# NEURL3 – E3 ubiquitin-protein ligase NEURL3 in Homo sapiens

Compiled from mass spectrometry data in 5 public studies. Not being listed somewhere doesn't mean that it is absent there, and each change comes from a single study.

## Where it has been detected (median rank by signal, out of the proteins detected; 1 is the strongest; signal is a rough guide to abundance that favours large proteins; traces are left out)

• testis: rank 350 of 2000 (1 study)
• LPS141 cells: rank 4000 of 6600 (1 study)

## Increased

• human PaTu-8902 pancreatic cancer cells; 500 nM brequinar (7 days) vs DMSO: 4.2x (n=3)
• human PaTu-8902 pancreatic cancer cells; 5 uM brequinar (7 days) vs DMSO: 2.2x (n=3)
• formalin-fixed paraffin-embedded testis biopsies from men with azoospermia; hypospermatogenesis vs obstructive azoospermia with normal spermatogenesis: 2.8x (n=9)
• formalin-fixed paraffin-embedded testis biopsies from men with azoospermia; Sertoli cell only syndrome vs obstructive azoospermia with normal spermatogenesis: 4.8x (n=9)

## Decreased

• human induced pluripotent stem cells differentiated into keratinocytes in culture; day 17 of differentiation vs day 0: 2x (n=5)
• human induced pluripotent stem cells differentiated into keratinocytes in culture; passage 0 vs day 17 of differentiation: quantified only in Day 17 (n=5)

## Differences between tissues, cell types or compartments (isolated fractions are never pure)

• Homo sapiens; ductal organoids vs exocrine tissue: quantified only in Exocrine tissue (n=2)